== AIM2 (Interferon-inducible protein AIM2), Homo sapiens ==

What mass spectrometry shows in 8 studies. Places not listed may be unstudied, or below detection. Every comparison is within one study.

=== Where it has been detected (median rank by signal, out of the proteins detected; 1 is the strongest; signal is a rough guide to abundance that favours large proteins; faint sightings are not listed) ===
* MD55A3 cells  rank 4500 of 7700 (1 study)
* cultured cancer cells  rank 5300 of 8300 (1 study)
* lymphoma cell lines  rank 6300 of 9100 (1 study)

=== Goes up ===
* 100 U interferon-beta vs vehicle at time point 6 [primary human CD4 T cells]: 4.5x (n=4)
* IFNγ (250 U/ml, 48 h) vs untreated [human MD55A3 melanoma cells]: 11x (n=2)
* palbociclib (24 h) vs DMSO [human MM.1S multiple myeloma cells]: 1.5x (n=2)

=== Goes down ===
* EBV infection (2 days) vs uninfected [primary B cells isolated from human peripheral blood and cultured]: 2.3x (n=3)
* EBV infection (4 days) vs uninfected [primary B cells isolated from human peripheral blood and cultured]: 1.9x (n=3)
* EBV infection (7 days) vs uninfected [primary B cells isolated from human peripheral blood and cultured]: 1.9x (n=3)
* EBV infection (14 days) vs uninfected [primary B cells isolated from human peripheral blood and cultured]: 1.7x (n=3)
* EBV infection (28 days) vs uninfected [primary B cells isolated from human peripheral blood and cultured]: 1.5x (n=3)
* RNF19B activation vs non-targeting control, both after CTL019 CAR-T cells [human JeKo-1 mantle cell lymphoma cells with CRISPR activation]: 1.9x (n=3)
* KANSL2 overexpression vs empty-vector control [human NCI-H929 multiple myeloma cells]: 1.4x (n=4)